NCU09930, Folic acid synthesis protein, Neurospora crassa [F5HHZ0]

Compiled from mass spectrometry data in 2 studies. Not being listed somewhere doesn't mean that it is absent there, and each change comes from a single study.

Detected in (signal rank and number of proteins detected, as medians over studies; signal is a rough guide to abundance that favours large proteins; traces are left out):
conidia | rank 1500 of 3600 (1 study)
cultured cells | rank 1800 of 2800 (1 study)
mycelium | rank 2200 of 3600 (1 study)